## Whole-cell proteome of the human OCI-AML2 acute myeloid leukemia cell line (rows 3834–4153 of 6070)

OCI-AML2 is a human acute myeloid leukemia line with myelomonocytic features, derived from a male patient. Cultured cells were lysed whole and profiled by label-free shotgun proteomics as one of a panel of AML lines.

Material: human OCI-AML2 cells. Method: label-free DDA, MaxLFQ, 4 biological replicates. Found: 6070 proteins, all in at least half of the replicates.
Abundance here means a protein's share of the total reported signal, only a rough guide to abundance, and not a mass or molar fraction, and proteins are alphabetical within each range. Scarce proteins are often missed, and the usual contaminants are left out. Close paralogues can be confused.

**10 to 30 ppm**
  AAGAB [Q6PD74]
  ABT1 [Q9ULW3]
  ACOT8 [O14734]
  ACTR10 [Q9NZ32]
  ADO [Q96SZ5]
  AFDN [P55196]
  AFF1 [P51825]
  AFG2B [Q9BVQ7]
  AGA [P20933]
  AK6 [Q9Y3D8]
  AKAP8L [Q9ULX6]
  AKT2 [P31751]
  ALDH3B1 [P43353]
  ALG5 [Q9Y673]
  ANAPC2 [Q9UJX6]
  ANKRD28 [O15084]
  AP1S1 [P61966]
  APBB1 [O00213]
  APOBEC3C [Q9NRW3]
  APOOL [Q6UXV4]
  ARFIP2 [P53365]
  ARMCX3 [Q9UH62]
  ARNT [P27540]
  ARSA [P15289]
  ATG4B [Q9Y4P1]
  ATXN7L3B [Q96GX2]
  AURKA [O14965]
  BAG4 [O95429]
  BLTP3B [A0JNW5]
  BORCS7 [Q96B45]
  BRAP [Q7Z569]
  BUB1 [O43683]
  BUD23 [O43709]
  C1orf50 [Q9BV19]
  C6orf120 [Q7Z4R8]
  CAMKK2 [Q96RR4]
  CARD8 [Q9Y2G2]
  CASP7 [P55210]
  CASP8 [Q14790]
  CCDC134 [Q9H6E4]
  CCDC97 [Q96F63]
  CD69 [Q07108]
  CDC20 [Q12834]
  CDCA2 [Q69YH5]
  CDK7 [P50613]
  CDS2 [O95674]
  CEBPB [P17676]
  CEP55 [Q53EZ4]
  CEP85 [Q6P2H3]
  CEP97 [Q8IW35]
  CHEK1 [O14757]
  CHMP1B [Q7LBR1]
  CKS2 [P33552]
  CLEC16A [Q2KHT3]
  CLN3 [Q13286]
  CNOT4 [O95628]
  COG3 [Q96JB2]
  COG6 [Q9Y2V7]
  COMMD10 [Q9Y6G5]
  COMMD5 [Q9GZQ3]
  COQ7 [Q99807]
  COX7A2 [P14406]
  CREB1/CREM [P16220]
  CRYZL1 [O95825]
  CSRP3 [P50461]
  CTSH [P09668]
  CUSTOS [Q96C57]
  CYP20A1 [Q6UW02]
  CYP2S1 [Q96SQ9]
  CYRIA [Q9H0Q0]
  DCTD [P32321]
  DCTN3 [O75935]
  DGLUCY [Q7Z3D6]
  DHRS4 [Q9BTZ2]
  DHRS7 [Q9Y394]
  DHRS7B [Q6IAN0]
  DHX33 [Q9H6R0]
  DLGAP4 [Q9Y2H0]
  DNMBP [Q6XZF7]
  DPYD [Q12882]
  DTX3L [Q8TDB6]
  DYNLT1 [P63172]
  DYRK1A [Q13627]
  ECE2 [O60344]
  EIF1AD [Q8N9N8]
  ELMOD2 [Q8IZ81]
  ENDOG [Q14249]
  EPG5 [Q9HCE0]
  ERC1 [Q8IUD2]
  ERCC1 [P07992]
  ERCC4 [Q92889]
  ERLEC1 [Q96DZ1]
  FAM32A [Q9Y421]
  FAM76B [Q5HYJ3]
  FAR1 [Q8WVX9]
  FBN2 [P35556]
  FBXO4 [Q9UKT5]
  FCER1G [P30273]
  FUCA1 [P04066]
  FUCA2 [Q9BTY2]
  FYTTD1 [Q96QD9]
  GALNS [P34059]
  GATB [O75879]
  GATD1 [Q8NB37]
  GCFC2 [P16383]
  GEMIN2 [O14893]
  GEMIN8 [Q9NWZ8]
  GINS2 [Q9Y248]
  GON7 [Q9BXV9]
  GPAA1 [O43292]
  GPALPP1 [Q8IXQ4]
  GSK3A [P49840]
  GSTZ1 [O43708]
  GTF2H2/GTF2H2C [Q13888]
  GTPBP10 [A4D1E9]
  GUK1 [Q16774]
  HARS2 [P49590]
  HAUS6 [Q7Z4H7]
  HDAC3 [O15379]
  HDAC4 [P56524]
  HECTD3 [Q5T447]
  HELB [Q8NG08]
  HINT3 [Q9NQE9]
  HLA-E [P13747]
  HLTF [Q14527]
  HMG20B [Q9P0W2]
  HSD11B1 [P28845]
  HSF1 [Q00613]
  IAH1 [Q2TAA2]
  IFT25 [Q9Y547]
  IGFBP7 [Q16270]
  IL18 [Q14116]
  INTS10 [Q9NVR2]
  KHDC4 [Q7Z7F0]
  KIF20A [O95235]
  KIF23 [Q02241]
  KLC4 [Q9NSK0]
  KTI12 [Q96EK9]
  LIN7C [Q9NUP9]
  LPL [P06858]
  LRRC41 [Q15345]
  LZIC [Q8WZA0]
  MAEA [Q7L5Y9]
  MAP4K1 [Q92918]
  MCEMP1 [Q8IX19]
  MCRIP1 [C9JLW8]
  ME1 [P48163]
  MECP2 [P51608]
  MECR [Q9BV79]
  MED14 [O60244]
  MED17 [Q9NVC6]
  MEF2C [Q06413]
  MEIS1 [O00470]
  METTL14 [Q9HCE5]
  METTL16 [Q86W50]
  METTL2B/METTL2A [Q6P1Q9]
  MIER1 [Q8N108]
  MKKS [Q9HB66]
  MKLN1 [Q9UL63]
  MRGBP [Q9NV56]
  MRPL20 [Q9BYC9]
  MRPL21 [Q7Z2W9]
  MRPL28 [Q13084]
  MRPL40 [Q9NQ50]
  MRPL55 [Q7Z7F7]
  MRPS12 [O15235]
  MT-ATP6 [P00846]
  MT-CO1 [P00395]
  MTF2 [Q9Y483]
  MYB [P10242]
  MZT2A [Q6P582]
  NADSYN1 [Q6IA69]
  NAGK [Q9UJ70]
  NAT1 [P18440]
  NCKIPSD [Q9NZQ3]
  NDUFA3 [O95167]
  NDUFAF7 [Q7L592]
  NECAP2 [Q9NVZ3]
  NEDD1 [Q8NHV4]
  NFXL1 [Q6ZNB6]
  NIBAN2 [Q96TA1]
  NLRP3 [Q96P20]
  NMNAT3 [Q96T66]
  NPRL2 [Q8WTW4]
  NRBF2 [Q96F24]
  NRROS [Q86YC3]
  NSRP1 [Q9H0G5]
  NSUN4 [Q96CB9]
  NUB1 [Q9Y5A7]
  NUDT19 [A8MXV4]
  OSBPL9 [Q96SU4]
  OTULINL [Q9NUU6]
  PALD1 [Q9ULE6]
  PATZ1 [Q9HBE1]
  PAXIP1 [Q6ZW49]
  PDPK1/PDPK2P [O15530]
  PHACTR3 [Q96KR7]
  PHF14 [O94880]
  PHF20L1 [A8MW92]
  PHKA2 [P46019]
  PI4KB [Q9UBF8]
  PITX1 [P78337]
  PLIN2 [Q99541]
  PMS2 [P54278]
  PNISR [Q8TF01]
  PNPLA6 [Q8IY17]
  POGLUT1 [Q8NBL1]
  POLR3B [Q9NW08]
  POLR3C [Q9BUI4]
  POM121 [Q96HA1]
  PPM1B [O75688]
  PPP2R5E [Q16537]
  PRG2 [P13727]
  PRKACA [P17612]
  PRMT3 [O60678]
  PRMT7 [Q9NVM4]
  PRORP [O15091]
  PTGR3 [Q8N4Q0]
  PTP4A2 [Q12974]
  PTPN9 [P43378]
  PTPRA [P18433]
  QSOX1 [O00391]
  RAB24 [Q969Q5]
  RAD18 [Q9NS91]
  RASA1 [P20936]
  RB1CC1 [Q8TDY2]
  RBM7 [Q9Y580]
  RDH14 [Q9HBH5]
  RGS14 [O43566]
  RIMOC1 [A6NDU8]
  RIOK2 [Q9BVS4]
  RMND5A [Q9H871]
  RNASE3 [P12724]
  RPF1 [Q9H9Y2]
  RPS6KA4 [O75676]
  RPS6KB1 [P23443]
  RSBN1 [Q5VWQ0]
  RSRC2 [Q7L4I2]
  RTN1 [Q16799]
  RXRB [P28702]
  SAMSN1 [Q9NSI8]
  SAP30 [O75446]
  SASH1 [O94885]
  SCAP [Q12770]
  SCARB1 [Q8WTV0]
  SEMA4A [Q9H3S1]
  SEPHS2 [Q99611]
  SEPTIN5 [Q99719]
  SETD1A [O15047]
  SETD7 [Q8WTS6]
  SETDB1 [Q15047]
  SIGMAR1 [Q99720]
  SIRT2 [Q8IXJ6]
  SKAP2 [O75563]
  SLAIN2 [Q9P270]
  SLC27A4 [Q6P1M0]
  SLC30A1 [Q9Y6M5]
  SLC33A1 [O00400]
  SLC43A3 [Q8NBI5]
  SLMAP [Q14BN4]
  SLX9 [Q9NSI2]
  SMAD2 [Q15796]
  SMARCAD1 [Q9H4L7]
  SMARCD1 [Q96GM5]
  SMIM12 [Q96EX1]
  SPECC1L [Q69YQ0]
  SPIN1 [Q9Y657]
  SREK1IP1 [Q8N9Q2]
  SRFBP1 [Q8NEF9]
  STEAP3 [Q658P3]
  STK38 [Q15208]
  SYNE2 [Q8WXH0]
  SYVN1 [Q86TM6]
  SZRD1 [Q7Z422]
  TAF10 [Q12962]
  TAF2 [Q6P1X5]
  TAF6L [Q9Y6J9]
  TAPBPL [Q9BX59]
  TBC1D13 [Q9NVG8]
  TBXAS1 [P24557]
  TCF20 [Q9UGU0]
  TLE4 [Q04727]
  TMEM192 [Q8IY95]
  TMX4 [Q9H1E5]
  TOLLIP [Q9H0E2]
  TPM1 [P09493]
  TPMT [P51580]
  TRAPPC11 [Q7Z392]
  TRAPPC13 [A5PLN9]
  TRAPPC5 [Q8IUR0]
  TRIM16 [O95361]
  TRMT11 [Q7Z4G4]
  TTC17 [Q96AE7]
  TTC27 [Q6P3X3]
  UBE2B [P63146]
  UBE2D1/UBE2D4 [P51668]
  UBE2H [P62256]
  UBE2Q1 [Q7Z7E8]
  UBFD1 [O14562]
  UNC119B [A6NIH7]
  USE1 [Q9NZ43]
  USP25 [Q9UHP3]
  UTP11 [Q9Y3A2]
  VPS45 [Q9NRW7]
  VPS53 [Q5VIR6]
  WASH3P/WASH2P/WASHC1 [C4AMC7]
  WBP2 [Q969T9]
  WDR37 [Q9Y2I8]
  WDR48 [Q8TAF3]
  WDR81 [Q562E7]
  WIPI2 [Q9Y4P8]
  YEATS4 [O95619]
  YTHDF1 [Q9BYJ9]
  ZBTB11 [O95625]
  ZCCHC3 [Q9NUD5]
  ZFAND1 [Q8TCF1]
  ZKSCAN1 [P17029]
  ZMIZ1 [Q9ULJ6]
  ZNF330 [Q9Y3S2]
  ZNHIT6 [Q9NWK9]